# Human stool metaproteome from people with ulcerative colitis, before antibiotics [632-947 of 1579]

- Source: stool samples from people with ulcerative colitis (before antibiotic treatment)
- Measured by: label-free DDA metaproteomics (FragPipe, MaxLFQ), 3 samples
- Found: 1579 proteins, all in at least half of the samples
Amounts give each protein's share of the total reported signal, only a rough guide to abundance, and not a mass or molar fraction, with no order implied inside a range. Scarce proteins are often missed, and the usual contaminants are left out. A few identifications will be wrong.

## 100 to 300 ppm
- ALDH3A2 Aldehyde dehydrogenase family 3 member A2
- ALPL Alkaline phosphatase, tissue-nonspecific isozyme
- AZGP1 Zinc-alpha-2-glycoprotein
- CD5L CD5 antigen-like
- CEACAM8 Cell adhesion molecule CEACAM8
- CEL Bile salt-activated lipase
- CFL1 Cofilin-1
- CLC Galectin-10
- CLCA4 Calcium-activated chloride channel regulator 4
- DLD Dihydrolipoyl dehydrogenase, mitochondrial
- ENPP4 Bis(5'-adenosyl)-triphosphatase ENPP4
- FHL3 Four and a half LIM domains protein 3
- FLNA Filamin-A
- FN1 Fibronectin
- GAPDH Glyceraldehyde-3-phosphate dehydrogenase
- GGT1 Glutathione hydrolase 1 proenzyme
- GOT2 Aspartate aminotransferase, mitochondrial
- GUSB Beta-glucuronidase
- HEXB Beta-hexosaminidase subunit beta
- HRG Histidine-rich glycoprotein
- HSD17B4 Peroxisomal multifunctional enzyme type 2
- HSPA8 Heat shock cognate 71 kDa protein
- IDH2 Isocitrate dehydrogenase [NADP], mitochondrial
- IGHV3-49 Immunoglobulin heavy variable 3-49
- IGHV6-1 Immunoglobulin heavy variable 6-1
- IGKV3D-15 Immunoglobulin kappa variable 3D-15
- ITGAX Integrin alpha-X
- ITIH1 Inter-alpha-trypsin inhibitor heavy chain H1
- LDHA L-lactate dehydrogenase A chain
- LGALS9 Galectin-9
- MGYG000000687_01276 hypothetical protein
- MGYG000001231_00024 30S ribosomal protein S1
- MGYG000004839_02163 hypothetical protein
- MGYG000005065_00698 50S ribosomal protein L22
- MGYG000005362_01774 Carbon monoxide dehydrogenase 1
- MGYG000005396_02462 60 kDa chaperonin
- MGYG000005461_01379 Propanediol utilization protein PduU
- MGYG000005544_00609 Phosphoenolpyruvate carboxykinase (ATP)
- MGYG000005637_00991 Chaperone protein DnaK
- MGYG000006163_03610 Elongation factor Tu
- MGYG000007123_01296 Aspartate-semialdehyde dehydrogenase 2
- MGYG000007157_02083 60 kDa chaperonin
- MGYG000007959_00976 Chaperone protein DnaK
- MGYG000008307_01470 60 kDa chaperonin
- MGYG000008846_01386 putative M18 family aminopeptidase 1
- MGYG000009074_00190 Acyl-CoA dehydrogenase, short-chain specific
- MGYG000009165_01465 hypothetical protein
- MGYG000009389_02063 hypothetical protein
- MGYG000009677_01375 NAD-dependent malic enzyme
- MGYG000009821_00999 Elongation factor G
- MGYG000010608_02096 60 kDa chaperonin
- MGYG000012216_01542 NAD-specific glutamate dehydrogenase
- MGYG000012906_00444 1,4-alpha-glucan branching enzyme GlgB
- MGYG000013390_00109 Meso-diaminopimelate D-dehydrogenase
- MGYG000013488_01843 hypothetical protein
- MGYG000014429_00062 4-hydroxy-tetrahydrodipicolinate synthase
- MGYG000014963_00954 Chaperone protein DnaK
- MGYG000015189_00771 Transaldolase
- MGYG000015664_01471 30S ribosomal protein S4
- MGYG000016522_00849 Xylulose-5-phosphate/fructose-6-phosphate phosphoketolase
- MGYG000016942_01195 Fructosamine deglycase FrlB
- MGYG000017810_00372 Propanediol utilization protein PduA
- MGYG000017849_00280 50S ribosomal protein L7/L12
- MGYG000018706_01549 Bifunctional purine biosynthesis protein PurH
- MGYG000018878_02184 Transaldolase
- MGYG000019273_00223 PTS-dependent dihydroxyacetone kinase 2, dihydroxyacetone-binding subunit DhaK
- MGYG000020486_00950 Ribose import binding protein RbsB
- MGYG000021461_01061 Bifunctional protein FolD protein
- MGYG000022425_00914 Long-chain-alcohol dehydrogenase 1
- MGYG000022641_00435 hypothetical protein
- MGYG000024193_02902 HPr kinase/phosphorylase
- MGYG000024206_00421 O-acetylserine sulfhydrylase
- MGYG000024816_01026 Mannosylglucosyl-3-phosphoglycerate phosphatase
- MGYG000026241_00821 ATP-dependent Clp protease proteolytic subunit
- MGYG000026465_00886 60 kDa chaperonin
- MGYG000026502_01371 Oleate hydratase
- MGYG000026719_00032 M18 family aminopeptidase 1
- MGYG000030467_00657 Phosphate propanoyltransferase
- MGYG000030883_00765 hypothetical protein
- MGYG000032707_01243 NAD(P)-specific glutamate dehydrogenase
- MGYG000033418_00185 hypothetical protein
- MGYG000033818_01340 (R)-2-hydroxyisocaproyl-CoA dehydratase alpha subunit
- MGYG000035510_00106 NAD-dependent malic enzyme
- MGYG000037161_00375 Phosphoglycerate kinase
- MGYG000037407_01149 Ketol-acid reductoisomerase (NAD(+))
- MGYG000037944_02624 Transaldolase
- MGYG000038150_01119 NAD-specific glutamate dehydrogenase
- MGYG000039408_02358 Meso-diaminopimelate D-dehydrogenase
- MGYG000039645_02002 Glycogen phosphorylase
- MGYG000041779_00058 Caffeate CoA-transferase
- MGYG000042147_00505 1,4-alpha-glucan branching enzyme GlgB
- MGYG000045729_01324 Polyribonucleotide nucleotidyltransferase
- MGYG000046186_02575 NAD-specific glutamate dehydrogenase
- MGYG000046669_00494 M18 family aminopeptidase 1
- MGYG000048283_03158 Glyceraldehyde-3-phosphate dehydrogenase A
- MGYG000048889_01691 hypothetical protein
- MGYG000049942_00785 Aspartate-semialdehyde dehydrogenase 2
- MGYG000050078_01420 Phosphoenolpyruvate carboxykinase (ATP)
- MGYG000050172_00389 hypothetical protein
- MGYG000051153_01583 hypothetical protein
- MGYG000051480_01409 2,3-bisphosphoglycerate-independent phosphoglycerate mutase
- MGYG000057093_01619 Fumarate reductase flavoprotein subunit
- MGYG000057975_02043 NADP-specific glutamate dehydrogenase
- MGYG000057975_02139 Dipeptide-binding protein DppE
- MGYG000061381_01016 Acyl-CoA dehydrogenase, short-chain specific
- MGYG000063563_01801 L-fucose isomerase
- MGYG000065481_01224 Glucose-1-phosphate adenylyltransferase
- MGYG000067397_00721 Elongation factor G
- MGYG000069261_00678 Pyruvate synthase
- MGYG000071177_00401 60 kDa chaperonin
- MGYG000072123_01634 hypothetical protein
- MGYG000073549_01013 PTS system glucose-specific EIIA component
- MGYG000082516_01050 putative M18 family aminopeptidase 1
- MGYG000083030_02365 Chaperone protein ClpB
- MGYG000083980_00540 Flavo-diiron protein FprA1
- MGYG000087620_01557 Phosphoserine aminotransferase
- MGYG000095058_00417 Acetate kinase
- MGYG000096447_00313 Phosphate acetyltransferase
- MGYG000099166_00511 Acetyl-CoA acetyltransferase
- MGYG000099323_00886 Acetate kinase
- MGYG000100861_02840 5,10-methylenetetrahydrofolate reductase
- MGYG000101056_00644 Acetyl-CoA acetyltransferase
- MGYG000101653_00305 2,3-bisphosphoglycerate-independent phosphoglycerate mutase
- MGYG000102082_01168 Phosphoglycerate kinase
- MGYG000102265_00303 Pyridoxal 5'-phosphate synthase subunit PdxS
- MGYG000102484_00163 hypothetical protein
- MGYG000107038_00528 Phosphoserine aminotransferase
- MGYG000107430_01683 hypothetical protein
- MGYG000110355_00690 Transketolase
- MGYG000110586_01079 hypothetical protein
- MGYG000114223_00069 Elongation factor Tu
- MGYG000115783_01606 Methylmalonyl-CoA carboxyltransferase 5S subunit
- MGYG000117336_02079 hypothetical protein
- MGYG000119459_01620 Aspartate-semialdehyde dehydrogenase
- MGYG000121480_01699 hypothetical protein
- MGYG000123088_01209 Pyruvate, phosphate dikinase
- MGYG000123979_00692 Fructose import binding protein FruE
- MGYG000127856_02049 Phosphoserine aminotransferase
- MGYG000128194_01760 hypothetical protein
- MGYG000133538_00141 Formate--tetrahydrofolate ligase
- MGYG000133565_01847 Oligopeptide-binding protein OppA
- MGYG000136600_02016 Phosphoserine aminotransferase
- MGYG000142327_00369 Succinyl-CoA:coenzyme A transferase
- MGYG000142703_04198 hypothetical protein
- MGYG000142759_02542 Bacterial non-heme ferritin
- MGYG000145167_04183 hypothetical protein
- MGYG000145236_01296 Fumarate reductase flavoprotein subunit
- MGYG000147825_01016 Elongation factor G
- MGYG000148699_00189 hypothetical protein
- MGYG000152908_00170 hypothetical protein
- MGYG000153194_00869 Formate acetyltransferase
- MGYG000153994_00988 L-fucose isomerase
- MGYG000156665_00959 Chaperone protein DnaK
- MGYG000160218_00541 Reverse rubrerythrin-1
- MGYG000160736_00677 Enolase
- MGYG000162476_00280 NAD-specific glutamate dehydrogenase
- MGYG000165693_02297 hypothetical protein
- MGYG000169910_00419 Formate acetyltransferase
- MGYG000170874_00561 Tryptophanase
- MGYG000171544_01141 Acryloyl-CoA reductase electron transfer subunit beta
- MGYG000175069_01352 Oligopeptide-binding protein OppA
- MGYG000175629_02659 Ribose-phosphate pyrophosphokinase
- MGYG000175680_00084 Acryloyl-CoA reductase electron transfer subunit beta
- MGYG000176509_00893 Phosphoglycerate kinase
- MGYG000179733_02459 Bifunctional purine biosynthesis protein PurH
- MGYG000180516_00180 Phosphoenolpyruvate carboxykinase (ATP)
- MGYG000180746_00757 Fructose-bisphosphate aldolase class 1
- MGYG000181433_00785 hypothetical protein
- MGYG000182827_00419 hypothetical protein
- MGYG000183972_00905 Elongation factor G
- MGYG000191648_03402 Uronate isomerase
- MGYG000192841_00219 Choloylglycine hydrolase
- MGYG000200516_02981 Protein hit
- MGYG000204177_01666 Pyruvate, phosphate dikinase
- MGYG000205938_01911 Uronate isomerase
- MGYG000207462_00610 hypothetical protein
- MGYG000208689_02060 Phosphoribosylaminoimidazole-succinocarboxamide synthase
- MGYG000209244_01912 Cystathionine beta-lyase PatB
- MGYG000212167_02190 hypothetical protein
- MGYG000213225_00778 Outer membrane porin protein
- MGYG000217149_00506 Phosphoserine aminotransferase
- MGYG000218018_00932 Phosphoribosylamine--glycine ligase
- MGYG000218236_01547 hypothetical protein
- MGYG000223291_01583 Formate acetyltransferase
- MGYG000224015_01534 Polyribonucleotide nucleotidyltransferase
- MGYG000224383_02216 Inositol 2-dehydrogenase/D-chiro-inositol 3-dehydrogenase
- MGYG000225173_01907 Elongation factor G
- MGYG000225202_00481 Reverse rubrerythrin-1
- MGYG000233286_00476 Glucose-6-phosphate isomerase
- MGYG000233830_03681 Bacterial non-heme ferritin
- MGYG000235072_02983 L-arabinose isomerase
- MGYG000236125_01511 hypothetical protein
- MGYG000239493_00125 Caffeyl-CoA reductase-Etf complex subunit CarE
- MGYG000240339_02583 Rubrerythrin
- MGYG000245675_01275 NADP-specific glutamate dehydrogenase
- MGYG000248585_00877 Tryptophanase 1
- MGYG000249684_01321 Methionine--tRNA ligase
- MGYG000251612_00322 Glyoxylate/hydroxypyruvate reductase B
- MGYG000254055_00939 Cysteine desulfurase IscS
- MGYG000254807_04066 TonB-dependent receptor SusC
- MGYG000261374_01844 Polyribonucleotide nucleotidyltransferase
- MGYG000263413_01186 Trehalose import ATP-binding protein SugC
- MGYG000267437_00526 Glucose-1-phosphate adenylyltransferase
- MGYG000269103_00142 Phosphoenolpyruvate carboxykinase (ATP)
- MGYG000281034_01728 hypothetical protein
- MGYG000281037_00094 Acryloyl-CoA reductase electron transfer subunit gamma
- MGYG000287193_02044 hypothetical protein
- MGYG000288839_00415 Phosphoserine aminotransferase
- MGYG000288986_01572 Polyribonucleotide nucleotidyltransferase
- MSN Moesin
- MYH4 Myosin-4
- NME1 Nucleoside diphosphate kinase A
- PADI2 Protein-arginine deiminase type-2
- PGLYRP1 Peptidoglycan recognition protein 1
- RAC1 Ras-related C3 botulinum toxin substrate 1
- RALB Ras-related protein Ral-B
- RNASE2 Non-secretory ribonuclease
- TMEM256 Transmembrane protein 256
- TMPRSS15 Enteropeptidase
- TNNT1 Troponin T, slow skeletal muscle
- TOLLIP Toll-interacting protein
- TUBB4B Tubulin beta-4B chain

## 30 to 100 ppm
- ACE Angiotensin-converting enzyme
- APOB Apolipoprotein B-100
- ATP1B3 Sodium/potassium-transporting ATPase subunit beta-3
- CLPS Colipase
- DPP4 Dipeptidyl peptidase 4
- EEF2 Elongation factor 2
- FCN3 Ficolin-3
- IGHV1-46 Immunoglobulin heavy variable 1-46
- IGHV5-51 Immunoglobulin heavy variable 5-51
- MGYG000000378_01670 4-hydroxybutyryl-CoA dehydratase/vinylacetyl-CoA-Delta-isomerase
- MGYG000002276_02834 Succinate-semialdehyde dehydrogenase (acetylating)
- MGYG000007234_00960 hypothetical protein
- MGYG000007280_01060 Trifunctional nucleotide phosphoesterase protein YfkN
- MGYG000007409_01268 Glycogen synthase
- MGYG000007846_01327 Lactose-binding protein
- MGYG000009325_00494 Glucose--fructose oxidoreductase
- MGYG000009964_01417 Alanine dehydrogenase 2
- MGYG000011209_03028 hypothetical protein
- MGYG000013125_00701 hypothetical protein
- MGYG000013396_01711 Arginine-binding extracellular protein ArtP
- MGYG000014647_03291 Fumarate reductase iron-sulfur subunit
- MGYG000014982_02054 Fructosamine deglycase FrlB
- MGYG000018503_00103 Triosephosphate isomerase
- MGYG000023199_01342 Beta-galactosidase
- MGYG000026407_01471 Fructose-bisphosphate aldolase
- MGYG000029030_00275 Inosine-5'-monophosphate dehydrogenase
- MGYG000035167_00365 Methionine--tRNA ligase
- MGYG000035184_00197 Beta-galactosidase
- MGYG000035896_01673 Glyceraldehyde-3-phosphate dehydrogenase
- MGYG000039146_00803 6,7-dimethyl-8-ribityllumazine synthase
- MGYG000042742_00251 NADP-specific glutamate dehydrogenase
- MGYG000046369_01574 Ribonuclease
- MGYG000050844_00454 PTS system mannose-specific EIID component
- MGYG000051608_01112 50S ribosomal protein L10
- MGYG000053167_01814 Chaperone protein DnaK
- MGYG000061552_02715 Fructose-bisphosphate aldolase class 1
- MGYG000067197_00684 Imidazolonepropionase
- MGYG000069087_02103 hypothetical protein
- MGYG000069312_02312 Ketol-acid reductoisomerase (NADP(+))
- MGYG000070248_00694 Serine--tRNA ligase
- MGYG000072920_01208 4-O-beta-D-mannosyl-D-glucose phosphorylase
- MGYG000074371_01229 hypothetical protein
- MGYG000081821_02140 L-arabinose isomerase
- MGYG000084341_00524 hypothetical protein
- MGYG000088523_01507 NADP-specific glutamate dehydrogenase
- MGYG000105094_00659 Inositol 2-dehydrogenase/D-chiro-inositol 3-dehydrogenase
- MGYG000107079_01093 Urocanate reductase
- MGYG000110984_00281 Pantothenate synthetase
- MGYG000116304_00241 Caffeyl-CoA reductase-Etf complex subunit CarD
- MGYG000116349_00916 Succinyl-CoA:coenzyme A transferase
- MGYG000116890_02224 Alanine dehydrogenase
- MGYG000133791_01052 L-ribulose-5-phosphate 4-epimerase UlaF
- MGYG000134924_01286 Pyrophosphate--fructose 6-phosphate 1-phosphotransferase
- MGYG000136933_00240 Galactose-1-phosphate uridylyltransferase
- MGYG000139030_01808 Elongation factor Ts
- MGYG000146219_00956 Phosphoribosylamine--glycine ligase
- MGYG000150946_01504 Phosphoenolpyruvate carboxykinase (ATP)
- MGYG000162027_00255 Reverse rubrerythrin-1
- MGYG000163554_00039 Reverse rubrerythrin-1
- MGYG000164946_01435 Single-stranded DNA-binding protein
- MGYG000166510_03950 Chaperone protein ClpB
- MGYG000182540_03332 hypothetical protein
- MGYG000190314_00238 Chaperone protein HtpG
- MGYG000193344_00827 NADP-specific glutamate dehydrogenase
- MGYG000193764_02119 hypothetical protein
- MGYG000194417_02536 hypothetical protein
- MGYG000206829_00923 Enolase
- MGYG000210475_00297 Xylose isomerase
- MGYG000211231_02822 hypothetical protein
- MGYG000213225_01823 Outer membrane porin protein
- MGYG000216752_00233 hypothetical protein
- MGYG000220167_01416 Reverse rubrerythrin-1
- MGYG000236889_00893 Succinate-semialdehyde dehydrogenase (acetylating)
- MGYG000238191_01552 Aldehyde-alcohol dehydrogenase
- MGYG000240174_00012 Phosphoribosylaminoimidazole-succinocarboxamide synthase
- MGYG000246175_01079 Acryloyl-CoA reductase electron transfer subunit beta
- MGYG000246212_02386 hypothetical protein
- MGYG000246589_00939 Polyribonucleotide nucleotidyltransferase
- MGYG000261871_00981 Transketolase
- MGYG000266554_01164 5-dehydro-2-deoxygluconokinase
- MGYG000268640_02719 Na(+)-translocating NADH-quinone reductase subunit F
- MGYG000270388_01447 Dihydroxy-acid dehydratase
- MGYG000279669_03007 Starch-binding protein SusD
- MGYG000289043_00351 hypothetical protein
- PRCP Lysosomal Pro-X carboxypeptidase
- PSMA5 Proteasome subunit alpha type-5
- RAB27A Ras-related protein Rab-27A
- RNF13 E3 ubiquitin-protein ligase RNF13
- SERPINA3 Alpha-1-antichymotrypsin
- SLC25A4 ADP/ATP translocase 1
- SLC25A5 ADP/ATP translocase 2
- SLC26A3 Chloride anion exchanger
- VNN1 Pantetheinase
- YWHAE 14-3-3 protein epsilon